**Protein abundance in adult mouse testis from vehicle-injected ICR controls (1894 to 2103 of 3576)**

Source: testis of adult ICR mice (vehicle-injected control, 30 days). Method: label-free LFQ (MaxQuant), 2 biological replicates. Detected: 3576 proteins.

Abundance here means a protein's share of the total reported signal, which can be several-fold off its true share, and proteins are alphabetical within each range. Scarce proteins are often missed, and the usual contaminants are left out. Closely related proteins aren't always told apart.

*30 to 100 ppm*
gene_name	protein_id	description
Aass	Q99K67	Alpha-aminoadipic semialdehyde synthase, mitochondrial
Abcf2	Q99LE6	ATP-binding cassette sub-family F member 2
Adam1b	Q8R534	Disintegrin and metalloproteinase domain-containing protein 1b
Ak8	Q32M07	Adenylate kinase 8
Anp32e	P97822	Acidic leucine-rich nuclear phosphoprotein 32 family member E
Aoc3	O70423	Amine oxidase [copper-containing] 3
Apip	Q9WVQ5	Methylthioribulose-1-phosphate dehydratase
Apoo	Q9DCZ4	MICOS complex subunit Mic26
Arhgdib	Q61599	Rho GDP-dissociation inhibitor 2
Arl6	O88848	ADP-ribosylation factor-like protein 6
Arpc5	Q9CPW4	Actin-related protein 2/3 complex subunit 5
Atad1	Q9D5T0	Outer mitochondrial transmembrane helix translocase
Atl2	Q6PA06	Atlastin-2
Atp5me	Q06185	ATP synthase F(0) complex subunit e, mitochondrial
Atp6v0a1	Q9Z1G4	V-type proton ATPase 116 kDa subunit a 1
Atp6v0d1	P51863	V-type proton ATPase subunit d 1
B2m	P01887	Beta-2-microglobulin
Bphl	Q8R164	Serine hydrolase BPHL
Bsdc1	Q80Y55	BSD domain-containing protein 1
Btf3	Q64152	Transcription factor BTF3
Ca3	P16015	Carbonic anhydrase 3
Ccar1	Q8CH18	Cell division cycle and apoptosis regulator protein 1
Cd34	Q64314	Hematopoietic progenitor cell antigen CD34
Cd55	Q61475	Complement decay-accelerating factor, GPI-anchored
Cdk2	P97377	Cyclin-dependent kinase 2
Cetn1	P41209	Centrin-1
Cetn4	Q8K4K1	Centrin-4
Chd4	Q6PDQ2	Chromodomain-helicase-DNA-binding protein 4
Cherp	Q8CGZ0	Calcium homeostasis endoplasmic reticulum protein
Chmp2b	Q8BJF9	Charged multivesicular body protein 2b
Cimap1a	Q920N1	Ciliary microtubule associated protein 1A
Cimip2a	Q9D4K5	Ciliary microtubule inner protein 2A
Cldn11	Q60771	Claudin-11
Clptm1	Q8VBZ3	Putative lipid scramblase CLPTM1
Cnot1	Q6ZQ08	CCR4-NOT transcription complex subunit 1
Cog5	Q8C0L8	Conserved oligomeric Golgi complex subunit 5
Cracd	Q5PR69	Capping protein-inhibiting regulator of actin dynamics
Crip1	P63254	Cysteine-rich protein 1
Ctbp1	O88712	C-terminal-binding protein 1
Ctnnb1	Q02248	Catenin beta-1
Cyp2d22	Q9JKY7	Cytochrome P450
Dcps	Q9DAR7	m7GpppX diphosphatase
Ddx20	Q9JJY4	Probable ATP-dependent RNA helicase DDX20
Ddx21	Q9JIK5	Nucleolar RNA helicase 2
Dhrs7b	Q99J47	Dehydrogenase/reductase SDR family member 7B
Dnah12	Q3V0Q1	Dynein axonemal heavy chain 12
Dnah3	Q8BW94	Dynein axonemal heavy chain 3
Dnajc2	P54103	DnaJ homolog subfamily C member 2
Dnajc5	P60904	DnaJ homolog subfamily C member 5
Drc1	Q3USS3	Dynein regulatory complex protein 1
Dusp3	Q9D7X3	Dual specificity protein phosphatase 3
Dync2li1	Q8K0T2	Cytoplasmic dynein 2 light intermediate chain 1
Eci2	Q9WUR2	Enoyl-CoA delta isomerase 2
Efcab6	Q6P1E8	EF-hand calcium-binding domain-containing protein 6
Efhc1	Q9D9T8	EF-hand domain-containing protein 1
Ehd4	Q9EQP2	EH domain-containing protein 4
Ehhadh	Q9DBM2	Peroxisomal bifunctional enzyme
Emc1	Q8C7X2	ER membrane protein complex subunit 1
Erap1	Q9EQH2	Endoplasmic reticulum aminopeptidase 1
Ergic3	Q9CQE7	Endoplasmic reticulum-Golgi intermediate compartment protein 3
Erlin1	Q91X78	Erlin-1
Fank1	Q9DAM9	Fibronectin type 3 and ankyrin repeat domains 1 protein
Fbln5	Q9WVH9	Fibulin-5
Fen1	P39749	Flap endonuclease 1
Fetub	Q9QXC1	Fetuin-B
Fkbp8	O35465	Peptidyl-prolyl cis-trans isomerase FKBP8
Fn1	P11276	Fibronectin
Frzb	P97401	Secreted frizzled-related protein 3
Gdpd1	Q9CRY7	Lysophospholipase D GDPD1
Gnai3	Q9DC51	Guanine nucleotide-binding protein G(i) subunit alpha-3
Gnpnat1	Q9JK38	Glucosamine 6-phosphate N-acetyltransferase
Golga4	Q91VW5	Golgin subfamily A member 4
Golga5	Q9QYE6	Golgin subfamily A member 5
Gpc4	P51655	Glypican-4
Grpel1	Q99LP6	GrpE protein homolog 1, mitochondrial
Gsto2	Q8K2Q2	Glutathione S-transferase omega-2
Hat1	Q8BY71	Histone acetyltransferase type B catalytic subunit
Hexa	P29416	Beta-hexosaminidase subunit alpha
Hibch	Q8QZS1	3-hydroxyisobutyryl-CoA hydrolase, mitochondrial
Hrg	Q9ESB3	Histidine-rich glycoprotein
Hsdl2	Q2TPA8	Hydroxysteroid dehydrogenase-like protein 2
Hsf5	Q5ND04	Heat shock factor protein 5
Ift52	Q62559	Intraflagellar transport protein 52 homolog
Ift70b/Ift70a2/Ift70a1	Q9CY00	Intraflagellar transport protein 70B
Ighv1-31	P06330	Ig heavy chain V region AC38 205.12
Insl6	Q9QY05	Insulin-like peptide INSL6
Ipo7	Q9EPL8	Importin-7
Iqgap2	Q3UQ44	Ras GTPase-activating-like protein IQGAP2
Jagn1	Q5XKN4	Protein jagunal homolog 1
Kgd4	Q9CQX8	Alpha-ketoglutarate dehydrogenase component 4
Kyat1	Q8BTY1	Kynurenine--oxoglutarate transaminase 1
L2hgdh	Q91YP0	L-2-hydroxyglutarate dehydrogenase, mitochondrial
Ldhd	Q7TNG8	Probable D-lactate dehydrogenase, mitochondrial
Lmnb2	P21619	Lamin-B2
Lpcat3	Q91V01	Lysophospholipid acyltransferase 5
Macf1	Q9QXZ0	Microtubule-actin cross-linking factor 1, isoforms 1/2/3/4
Man2a1	P27046	Alpha-mannosidase 2
Man2c1	Q91W89	Alpha-mannosidase 2C1
Mcat	Q8R3F5	Malonyl-CoA-acyl carrier protein transacylase, mitochondrial
Mccc1	Q99MR8	Methylcrotonoyl-CoA carboxylase subunit alpha, mitochondrial
Mcm7	Q61881	DNA replication licensing factor MCM7
Memo1	Q91VH6	Protein MEMO1
Mettl26	Q9DCS2	Methyltransferase-like 26
Mta2	Q9R190	Metastasis-associated protein MTA2
Mtap	Q9CQ65	S-methyl-5'-thioadenosine phosphorylase
Mtdh	Q80WJ7	Protein LYRIC
Mtx2	O88441	Metaxin-2
Nans	Q99J77	N-acetylneuraminate-9-phosphate synthase
Nckap1	P28660	Nck-associated protein 1
Ncstn	P57716	Nicastrin
Ndrg2	Q9QYG0	Protein NDRG2
Ndufa7	Q9Z1P6	NADH dehydrogenase [ubiquinone] 1 alpha subcomplex subunit 7
Ndufb8	Q9D6J5	NADH dehydrogenase [ubiquinone] 1 beta subcomplex subunit 8, mitochondrial
Ndufb9	Q9CQJ8	NADH dehydrogenase [ubiquinone] 1 beta subcomplex subunit 9
Ndufs5	Q99LY9	NADH dehydrogenase [ubiquinone] iron-sulfur protein 5
Ndufs7	Q9DC70	NADH dehydrogenase [ubiquinone] iron-sulfur protein 7, mitochondrial
Nenf	Q9CQ45	Neudesin
Nolc1	E9Q5C9	Nucleolar and coiled-body phosphoprotein 1
Nudt18	Q3U2V3	8-oxo-dGDP phosphatase NUDT18
Nudt2	P56380	Bis(5'-nucleosyl)-tetraphosphatase [asymmetrical]
Nudt3	Q9JI46	Diphosphoinositol polyphosphate phosphohydrolase 1
Nup50	Q9JIH2	Nuclear pore complex protein Nup50
Nup50l	Q3V2K7	Nuclear pore complex protein Nup50
Nup98	Q6PFD9	Nuclear pore complex protein Nup98-Nup96
Nxf1	Q99JX7	Nuclear RNA export factor 1
Oscp1	Q8BHW2	Protein OSCP1
Pacs1	Q8K212	Phosphofurin acidic cluster sorting protein 1
Pcnp	Q6P8I4	PEST proteolytic signal-containing nuclear protein
Pdcd10	Q8VE70	Programmed cell death protein 10
Pds5a	Q6A026	Sister chromatid cohesion protein PDS5 homolog A
Pepd	Q11136	Xaa-Pro dipeptidase
Pfdn2	O70591	Prefoldin subunit 2
Pfdn5	Q9WU28	Prefoldin subunit 5
Phf5a	P83870	PHD finger-like domain-containing protein 5A
Phyhipl	Q8BGT8	Phytanoyl-CoA hydroxylase-interacting protein-like
Plbd1	Q8VCI0	Phospholipase B-like 1
Ppcs	Q8VDG5	Phosphopantothenate--cysteine ligase
Ppp1ca	P62137	Serine/threonine-protein phosphatase PP1-alpha catalytic subunit
Ppp1r11	Q8K1L5	E3 ubiquitin-protein ligase PPP1R11
Ppp1r12a	Q9DBR7	Protein phosphatase 1 regulatory subunit 12A
Ppp2r5e	Q61151	Serine/threonine-protein phosphatase 2A 56 kDa regulatory subunit epsilon isoform
Ppp4c	P97470	Serine/threonine-protein phosphatase 4 catalytic subunit
Prcp	Q7TMR0	Lysosomal Pro-X carboxypeptidase
Prrc2a	Q7TSC1	Protein PRRC2A
Ptpn1	P35821	Tyrosine-protein phosphatase non-receptor type 1
Rala	P63321	Ras-related protein Ral-A
Ranbp2	Q9ERU9	E3 SUMO-protein ligase RanBP2
Rbm17	Q8JZX4	Splicing factor 45
Retreg2	Q6NS82	Reticulophagy regulator 2
Rmdn2	Q8BSE0	Regulator of microtubule dynamics protein 2
Rnf114	Q9ET26	E3 ubiquitin-protein ligase RNF114
Rrm1	P07742	Ribonucleoside-diphosphate reductase large subunit
Rsph3b/Rsph3a	Q9DA80	Radial spoke head protein 3 homolog B
Sart3	Q9JLI8	Spliceosome associated factor 3, U4/U6 recycling protein
Saxo4	Q148A4	Stabilizer of axonemal microtubules 4
Scamp2	A0A1L1SUU4	Secretory carrier-associated membrane protein
Sdr39u1	Q5M8N4	Epimerase family protein SDR39U1
Sec62	Q8BU14	Translocation protein SEC62
Serpina3n	Q91WP6	Serine protease inhibitor A3N
Serpinc1	P32261	Antithrombin-III
Sfxn1	Q99JR1	Sideroflexin-1
Sgpl1	Q8R0X7	Sphingosine-1-phosphate lyase 1
Sh3gl3	Q62421	Endophilin-A3
Sil1	Q9EPK6	Nucleotide exchange factor SIL1
Snx2	Q9CWK8	Sorting nexin-2
Snx27	Q3UHD6	Sorting nexin-27
Snx5	Q9D8U8	Sorting nexin-5
Soat1	Q61263	Sterol O-acyltransferase 1
Son	Q9QX47	Protein SON
Spaca5	A2AE20	Sperm acrosome-associated protein 5
Spag1	Q80ZX8	Sperm-associated antigen 1
Srp9	P49962	Signal recognition particle 9 kDa protein
Stat3	P42227	Signal transducer and activator of transcription 3
Stk11	Q9WTK7	Serine/threonine-protein kinase STK11
Stoml2	Q99JB2	Stomatin-like protein 2, mitochondrial
Strbp	Q91WM1	Spermatid perinuclear RNA-binding protein
Stub1	Q9WUD1	E3 ubiquitin-protein ligase CHIP
Syce1	Q9D495	Synaptonemal complex central element protein 1
Syngr4	Q9Z1L2	Synaptogyrin-4
Synj2bp	Q9D6K5	Synaptojanin-2-binding protein
Tacc1	Q6Y685	Transforming acidic coiled-coil-containing protein 1
Taf15	Q8BQ46	TAF15 RNA polymerase II, TATA box binding protein (TBP)-associated factor
Taf7l2	Q3V063	Taf7l2
Tarbp2	P97473	RISC-loading complex subunit TARBP2
Tars1	Q9D0R2	Threonine--tRNA ligase 1, cytoplasmic
Tbcc	Q8VCN9	Tubulin-specific chaperone C
Tdrkh	Q80VL1	Tudor and KH domain-containing protein
Tfrc	Q62351	Transferrin receptor protein 1
Tm9sf3	Q9ET30	Transmembrane 9 superfamily member 3
Tm9sf5	A2AFI6	Transmembrane 9 superfamily member
Tmem33	Q9CR67	Transmembrane protein 33
Tmem35a	Q9D328	Novel acetylcholine receptor chaperone
Tnpo2	Q99LG2	Transportin-2
Tnpo3	Q6P2B1	Transportin-3
Tpd52	Q62393	Tumor protein D52
Tpm4	Q6IRU2	Tropomyosin alpha-4 chain
Trpd52l3	Q9CQ14	Tumor protein D52-like 3
Tsc22d4	D3Z6V5	Tsc22 domain family, member 4
Tsg101	Q61187	Tumor susceptibility gene 101 protein
Tssk1b	Q61241	Testis-specific serine/threonine-protein kinase 1
Ttn	A2ASS6	Titin
Tusc3	Q8BTV1	Dolichyl-diphosphooligosaccharide--protein glycosyltransferase subunit TUSC3
Twf1	Q91YR1	Twinfilin-1
Ube2z	Q3UE37	Ubiquitin-conjugating enzyme E2 Z
Ublcp1	Q8BGR9	Ubiquitin-like domain-containing CTD phosphatase 1
Vamp4	O70480	Vesicle-associated membrane protein 4
Wbp2	P97765	WW domain-binding protein 2
Xrcc1	Q60596	DNA repair protein XRCC1
Znf207	Q9JMD0	BUB3-interacting and GLEBS motif-containing protein ZNF207
Zpr1	Q62384	Zinc finger protein ZPR1